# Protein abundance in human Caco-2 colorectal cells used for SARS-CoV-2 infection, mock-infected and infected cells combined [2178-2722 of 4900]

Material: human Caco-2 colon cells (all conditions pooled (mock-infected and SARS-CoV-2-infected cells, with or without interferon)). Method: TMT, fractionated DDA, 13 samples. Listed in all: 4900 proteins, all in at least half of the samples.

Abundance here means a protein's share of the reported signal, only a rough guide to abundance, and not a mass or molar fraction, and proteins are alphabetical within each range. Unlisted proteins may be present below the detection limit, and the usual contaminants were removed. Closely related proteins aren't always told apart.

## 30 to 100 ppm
* AARSD1 [Q9BTE6]
* ABCB1 [P08183]
* ABCC2 [Q92887]
* ABCC4 [O15439]
* ABHD10 [Q9NUJ1]
* ABHD11 [Q8NFV4]
* ABHD12 [Q8N2K0]
* ABLIM1 [O14639]
* ACAP2 [Q15057]
* ACBD3 [Q9H3P7]
* ACOX1 [Q15067]
* ACSL4 [O60488]
* ADGRE5 [P48960]
* ADI1 [Q9BV57]
* AGRN [O00468]
* AK6 [Q9Y3D8]
* AKAP13 [Q12802]
* ALAD [P13716]
* ALDH3A1 [P30838]
* ALKBH5 [Q6P6C2]
* ALPI [P09923]
* AP1B1 [Q10567]
* APP [P05067]
* ARHGAP12 [Q8IWW6]
* ARHGEF12 [Q9NZN5]
* ARL2 [P36404]
* ARL6IP4 [Q66PJ3]
* ARPC1A [Q92747]
* ASH2L [Q9UBL3]
* ASS1 [P00966]
* ATL2 [Q8NHH9]
* ATP1B3 [P54709]
* ATP5ME [P56385]
* ATP6V0A1 [Q93050]
* ATP6V1C1 [P21283]
* ATXN10 [Q9UBB4]
* AUP1 [Q9Y679]
* BAX [Q07812]
* BCAR1 [P56945]
* BCAS2 [O75934]
* BCKDHA [P12694]
* BCL2L1 [Q07817]
* BLVRA [P53004]
* BOD1L1 [Q8NFC6]
* BPHL [Q86WA6]
* BPTF [Q12830]
* BRD3 [Q15059]
* BTAF1 [O14981]
* BTF3L4 [Q96K17]
* BYSL [Q13895]
* C11orf98 [E9PRG8]
* C9orf78 [Q9NZ63]
* CAB39L [Q9H9S4]
* CADM1 [Q9BY67]
* CAMSAP3 [Q9P1Y5]
* CARM1 [Q86X55]
* CASK [O14936]
* CBFB [Q13951]
* CBL [P22681]
* CBR4 [Q8N4T8]
* CBX8 [Q9HC52]
* CC2D1A [Q6P1N0]
* CCDC51 [Q96ER9]
* CCDC86 [Q9H6F5]
* CCDC9 [Q9Y3X0]
* CCDC93 [Q567U6]
* CCDC97 [Q96F63]
* CCS [O14618]
* CD46 [P15529]
* CD59 [P13987]
* CD9 [P21926]
* CDC27 [P30260]
* CDK2 [P24941]
* CDK5 [Q00535]
* CDKN2AIP [Q9NXV6]
* CDKN2AIPNL [Q96HQ2]
* CEP131 [Q9UPN4]
* CFAP20 [Q9Y6A4]
* CHCHD2/CHCHD2P9 [Q9Y6H1]
* CHD1 [O14646]
* CHD1L [Q86WJ1]
* CHDH [Q8NE62]
* CHEK1 [O14757]
* CHLSN [Q9BRJ6]
* CHMP1B [Q7LBR1]
* CHMP2B [Q9UQN3]
* CHMP4A [Q9BY43]
* CHMP5 [Q9NZZ3]
* CHP1 [Q99653]
* CIAO2B [Q9Y3D0]
* CISD1 [Q9NZ45]
* CISD2 [Q8N5K1]
* CIT [O14578]
* CKS1B [P61024]
* CLASP1 [Q7Z460]
* CLIP2 [Q9UDT6]
* CLU [P10909]
* CMC1 [Q7Z7K0]
* CNOT3 [O75175]
* COA4 [Q9NYJ1]
* COBLL1 [Q53SF7]
* COG2 [Q14746]
* COG4 [Q9H9E3]
* COMMD3-BMI1 [R4GMX3]
* COPS3 [Q9UNS2]
* COQ8A [Q8NI60]
* CORO2A [Q92828]
* COX17 [Q14061]
* COX20 [Q5RI15]
* CPS1 [P31327]
* CPSF1 [Q10570]
* CREB1 [P16220]
* CRIP1 [P50238]
* CSK [P41240]
* CTCF [P49711]
* CTR9 [Q6PD62]
* CUX1 [Q13948]
* CWF19L2 [Q2TBE0]
* CYRIB [Q9NUQ9]
* DAG1 [Q14118]
* DAXX [Q9UER7]
* DBT [P11182]
* DCAF13 [Q9NV06]
* DCTD [P32321]
* DCTN3 [O75935]
* DCUN1D1 [Q96GG9]
* DDRGK1 [Q96HY6]
* DENR [O43583]
* DGLUCY [Q7Z3D6]
* DHCR24 [Q15392]
* DHTKD1 [Q96HY7]
* DHX8 [Q14562]
* DIP2B [Q9P265]
* DLG3 [Q92796]
* DNAAF5 [Q86Y56]
* DNAJB6 [O75190]
* DNMT3A [Q9Y6K1]
* DOCK7 [Q96N67]
* DOHH [Q9BU89]
* DPF2 [Q92785]
* DPY30 [Q9C005]
* DR1 [Q01658]
* DTD1 [Q8TEA8]
* DUS3L [Q96G46]
* DYNLL2 [Q96FJ2]
* ECD [O95905]
* EGFR [P00533]
* EHMT1 [Q9H9B1]
* EIF1AD [Q8N9N8]
* EIF1B [O60739]
* EIF2B1 [Q14232]
* EIF3K [Q9UBQ5]
* EMC1 [Q8N766]
* EMC8 [O43402]
* ENY2 [Q9NPA8]
* EP300/CREBBP [Q09472]
* EPHX2 [P34913]
* EPS15 [P42566]
* EPS15L1 [Q9UBC2]
* ERLEC1 [Q96DZ1]
* ERLIN2 [O94905]
* EXOC1 [Q9NV70]
* EXOC7 [Q9UPT5]
* FADD [Q13158]
* FAF1 [Q9UNN5]
* FAHD2A/FAHD2B [Q96GK7]
* FAM114A2 [Q9NRY5]
* FAM3C [Q92520]
* FBLN1 [B1AHL2]
* FDX1 [P10109]
* FKBP15 [Q5T1M5]
* FKBP9 [O95302]
* FLT1/KDR [P17948]
* FOXK1 [P85037]
* FTO [Q9C0B1]
* GALE [Q14376]
* GALNT3 [Q14435]
* GALT [P07902]
* GAR1 [Q9NY12]
* GCDH [Q92947]
* GCHFR [P30047]
* GDI1 [P31150]
* GGA1 [Q9UJY5]
* GIGYF2 [Q6Y7W6]
* GINS3 [Q9BRX5]
* GLYR1 [Q49A26]
* GMPPB [Q9Y5P6]
* GMPR2 [Q9P2T1]
* GNAI3 [P08754]
* GNPAT [O15228]
* GOLM1 [Q8NBJ4]
* GOSR2 [O14653]
* GPATCH1 [Q9BRR8]
* GPATCH4 [Q5T3I0]
* GPX7 [Q96SL4]
* GRB7 [Q14451]
* GRIPAP1 [Q4V328]
* GRK2 [P25098]
* GTF2E2 [P29084]
* GTF3C5 [Q9Y5Q8]
* GTPBP6 [O43824]
* GYS1 [P13807]
* HAT1 [O14929]
* HCCS [P53701]
* HEBP1 [Q9NRV9]
* HGD [Q93099]
* HGH1 [Q9BTY7]
* HKDC1 [Q2TB90]
* HLTF [Q14527]
* HMCES [Q96FZ2]
* HMG20A [Q9NP66]
* HMGN3 [Q15651]
* HSD17B2 [P37059]
* HSD17B8 [Q92506]
* HSPA4L [O95757]
* HSPE1-MOB4 [S4R3N1]
* HTATSF1 [O43719]
* HTRA2 [O43464]
* ICAM1 [P05362]
* IFI35 [P80217]
* IMPDH1 [P20839]
* INPP1 [P49441]
* INPPL1 [O15357]
* INTS3 [Q68E01]
* INTS7 [Q9NVH2]
* IPO9 [Q96P70]
* IRF2BPL [Q9H1B7]
* ITGA2 [P17301]
* ITGA6 [P23229]
* KDM2A [Q9Y2K7]
* KIF13B [Q9NQT8]
* KIF3A [Q9Y496]
* KIF3B [O15066]
* KIFBP [Q96EK5]
* KIFC1 [Q9BW19]
* KLC2 [Q9H0B6]
* KNOP1 [Q1ED39]
* L2HGDH [Q9H9P8]
* LAMB3 [Q13751]
* LAMTOR3 [Q9UHA4]
* LAMTOR5 [O43504]
* LARS2 [Q15031]
* LCMT1 [Q9UIC8]
* LGALS1 [P09382]
* LGALSL [Q3ZCW2]
* LLGL2 [Q6P1M3]
* LLPH [Q9BRT6]
* LRP1 [Q07954]
* LRRC20 [Q8TCA0]
* LRRC40 [Q9H9A6]
* LRRFIP1 [Q32MZ4]
* LRRFIP2 [Q9Y608]
* LSG1 [Q9H089]
* LSM12 [Q3MHD2]
* LSM14B [Q9BX40]
* LSM3 [P62310]
* LSR [Q86X29]
* LYRM4 [Q9HD34]
* M [P0DTC5] from Severe acute respiratory syndrome coronavirus 2
* MACROD1 [Q9BQ69]
* MAP1S [Q66K74]
* MAPK3 [P27361]
* MAPKAPK2 [P49137]
* MARS2 [Q96GW9]
* MCAT [Q8IVS2]
* MCCC1 [Q96RQ3]
* MDC1 [Q14676]
* MDK [P21741]
* MECP2 [P51608]
* METTL13 [Q8N6R0]
* METTL16 [Q86W50]
* MGST1 [P10620]
* MGST3 [O14880]
* MICU1 [Q9BPX6]
* MLEC [Q14165]
* MMTAG2 [Q9BU76]
* MNAT1 [P51948]
* MORF4L1 [Q9UBU8]
* MOV10 [Q9HCE1]
* MPI [P34949]
* MPP7 [Q5T2T1]
* MRGBP [Q9NV56]
* MRI1 [Q9BV20]
* MRPL10 [Q7Z7H8]
* MRPL13 [Q9BYD1]
* MRPL17 [Q9NRX2]
* MRPL2 [Q5T653]
* MRPL21 [Q7Z2W9]
* MRPL23 [Q16540]
* MRPL28 [Q13084]
* MRPL38 [Q96DV4]
* MRPL4 [Q9BYD3]
* MRPL41 [Q8IXM3]
* MRPS15 [P82914]
* MRPS27 [Q92552]
* MRPS31 [Q92665]
* MRPS6 [P82932]
* MT-CO2 [P00403]
* MTA3 [Q9BTC8]
* MTARC1 [Q5VT66]
* MTCH1 [Q9NZJ7]
* MTHFS [P49914]
* MTPAP [Q9NVV4]
* MYO1E [Q12965]
* NAALAD2 [Q9Y3Q0]
* NAE1 [Q13564]
* NARS2 [Q96I59]
* NAXD [Q8IW45]
* NCBP1 [Q09161]
* NCK1 [P16333]
* NDC80 [O14777]
* NDUFA2 [O43678]
* NDUFA7 [O95182]
* NDUFAB1 [O14561]
* NDUFB3 [O43676]
* NDUFS2 [O75306]
* NDUFS6 [O75380]
* NEK7 [Q8TDX7]
* NEU1 [Q99519]
* NFXL1 [Q6ZNB6]
* NGDN [Q8NEJ9]
* NIF3L1 [Q9GZT8]
* NIPBL [Q6KC79]
* NIPSNAP3A [Q9UFN0]
* NMD3 [Q96D46]
* NMI [Q13287]
* NMRAL1 [Q9HBL8]
* NOB1 [Q9ULX3]
* NOL4L [Q96MY1]
* NOL6 [Q9H6R4]
* NOL9 [Q5SY16]
* NOP53 [Q9NZM5]
* NPLOC4 [Q8TAT6]
* NPM3 [O75607]
* NPTN [Q9Y639]
* NQO2 [P16083]
* NRBP1 [Q9UHY1]
* NSUN5/NSUN5P2 [Q96P11]
* NT5DC1 [Q5TFE4]
* NUCKS1 [Q9H1E3]
* NUMB [P49757]
* NUP43 [Q8NFH3]
* NUP58 [Q9BVL2]
* NUP85 [Q9BW27]
* NUP88 [Q99567]
* NUSAP1 [Q9BXS6]
* OGA [O60502]
* OGFOD1 [Q8N543]
* OGFR [Q9NZT2]
* ORC3 [Q9UBD5]
* OSGEP [Q9NPF4]
* OXSR1 [O95747]
* PACS1 [Q6VY07]
* PALS2 [Q9NZW5]
* PBXIP1 [Q96AQ6]
* PC [P11498]
* PCCB [P05166]
* PCF11 [O94913]
* PCID2 [Q5JVF3]
* PCIF1 [Q9H4Z3]
* PDLIM7 [Q9NR12]
* PDZD11 [Q5EBL8]
* PEF1 [Q9UBV8]
* PEG10 [Q86TG7]
* PGM2 [Q96G03]
* PHF14 [O94880]
* PHF6 [Q8IWS0]
* PHPT1 [Q9NRX4]
* PLCG1 [P19174]
* PLD3 [Q8IV08]
* PM20D2 [Q8IYS1]
* PML [P29590]
* PMVK [Q15126]
* PNO1 [Q9NRX1]
* POGZ [Q7Z3K3]
* POLD2 [P49005]
* POLR2E [P19388]
* POLRMT [O00411]
* POMP [Q9Y244]
* PPCS [Q9HAB8]
* PPIC [P45877]
* PPIE [Q9UNP9]
* PPM1B [O75688]
* PPP3R1 [P63098]
* PPP6C [O00743]
* PRC1 [O43663]
* PRRC2A [P48634]
* PRSS23 [O95084]
* PSMD9 [O00233]
* PSMG1 [O95456]
* PSPH [P78330]
* PTBP3 [O95758]
* PTCD1 [O75127]
* PTER [Q96BW5]
* PTK7 [Q13308]
* PTPA [Q15257]
* PTPN12 [Q05209]
* PUM1 [Q14671]
* PURB [Q96QR8]
* PWP1 [Q13610]
* PWP2 [Q15269]
* QRICH1 [Q2TAL8]
* RAB11FIP1 [Q6WKZ4]
* RAB1B [Q9H0U4]
* RAB22A [Q9UL26]
* RAB35 [Q15286]
* RAB5A [P20339]
* RAB5B [P61020]
* RABL6 [Q3YEC7]
* RAI14 [Q9P0K7]
* RAPH1 [Q70E73]
* RBBP8NL [Q8NC74]
* RBBP9 [O75884]
* RBM15B [Q8NDT2]
* RBM3 [P98179]
* RBM33 [Q96EV2]
* RBP2 [P50120]
* RCL1 [Q9Y2P8]
* RDH13 [Q8NBN7]
* RGS10 [O43665]
* RHOG [P84095]
* RING1 [Q06587]
* RLIG1 [Q8N999]
* RNASEH2A [O75792]
* RNASEH2C [Q8TDP1]
* RPP38 [P78345]
* RPS29 [P62273]
* RPS6KA1 [Q15418]
* RRAS2 [P62070]
* RRP7A [Q9Y3A4]
* RRP9 [O43818]
* RUFY1 [Q96T51]
* RWDD1 [Q9H446]
* S100A6 [P06703]
* SBNO1 [A3KN83]
* SCAF1 [Q9H7N4]
* SCAF8 [Q9UPN6]
* SCARB2 [Q14108]
* SCRN2 [Q96FV2]
* SDCBP [O00560]
* SDF2L1 [Q9HCN8]
* SELENBP1 [Q13228]
* SEPHS2 [Q99611]
* SEPTIN10 [Q9P0V9]
* SEPTIN8 [Q92599]
* SETD3 [Q86TU7]
* SETD7 [Q8WTS6]
* SF3B5 [Q9BWJ5]
* SH3BGRL3 [Q9H299]
* SKIC2 [Q15477]
* SLC12A9 [Q9BXP2]
* SLC27A4 [Q6P1M0]
* SLC39A14 [Q15043]
* SLMAP [Q14BN4]
* SLTM [Q9NWH9]
* SMAP1 [Q8IYB5]
* SMYD5 [Q6GMV2]
* SNTB2 [Q13425]
* SOAT1 [P35610]
* SPOUT1 [Q5T280]
* SQSTM1 [Q13501]
* SRM [P19623]
* SRXN1 [Q9BYN0]
* SSR4 [P51571]
* ST14 [Q9Y5Y6]
* STMN2 [Q93045]
* STOM [P27105]
* STRN [O43815]
* STRN4 [Q9NRL3]
* STX17 [P56962]
* STX18 [Q9P2W9]
* STX5 [Q13190]
* SUDS3 [Q9H7L9]
* SUGP1 [Q8IWZ8]
* SUGP2 [Q8IX01]
* SULT2A1 [Q06520]
* SURF6 [O75683]
* SYNE2 [Q8WXH0]
* SYNJ2BP [P57105]
* SYNRG [Q9UMZ2]
* TAB1 [Q15750]
* TACC1 [O75410]
* TACC3 [Q9Y6A5]
* TAF4 [O00268]
* TBC1D13 [Q9NVG8]
* TBL1XR1 [Q9BZK7]
* TCAF1 [Q9Y4C2]
* TDRD7 [Q8NHU6]
* TGFBI [Q15582]
* THOC5 [Q13769]
* THOC6 [Q86W42]
* TIGAR [Q9NQ88]
* TIMM50 [Q3ZCQ8]
* TIMM8B [Q9Y5J9]
* TJP3 [O95049]
* TM9SF2 [Q99805]
* TM9SF3 [Q9HD45]
* TMA16 [Q96EY4]
* TMEM43 [Q9BTV4]
* TP53RK [Q96S44]
* TPD52L1 [Q16890]
* TPM2 [P07951]
* TRA2A [Q13595]
* TRIM2 [Q9C040]
* TRIM24 [O15164]
* TRIM33 [Q9UPN9]
* TRIM56 [Q9BRZ2]
* TRIP13 [Q15645]
* TRIP6 [Q15654]
* TRIR [Q9BQ61]
* TRUB1 [Q8WWH5]
* TSEN34 [Q9BSV6]
* TSN [Q15631]
* TXNRD2 [Q9NNW7]
* UBA5 [Q9GZZ9]
* UBA6 [A0AVT1]
* UBE2D3 [P61077]
* UBE3A [Q05086]
* UBL5 [Q9BZL1]
* UBXN1 [Q04323]
* UBXN4 [Q92575]
* UBXN7 [O94888]
* UFC1 [Q9Y3C8]
* UPF3B [Q9BZI7]
* UQCC2 [Q9BRT2]
* UQCRH/UQCRHL [P07919]
* UTP11 [Q9Y3A2]
* UTP3 [Q9NQZ2]
* VAV2 [P52735]
* VPS11 [Q9H270]
* VPS26A [O75436]
* VPS29 [Q9UBQ0]
* VPS37B [Q9H9H4]
* VTA1 [Q9NP79]
* VTI1B [Q9UEU0]
* VWA8 [A3KMH1]
* WDR3 [Q9UNX4]
* WDR55 [Q9H6Y2]
* WDR74 [Q6RFH5]
* WDR82 [Q6UXN9]
* WIZ [O95785]
* XAB2 [Q9HCS7]
* YBX3 [P16989]
* YTHDF1 [Q9BYJ9]
* ZNF207 [O43670]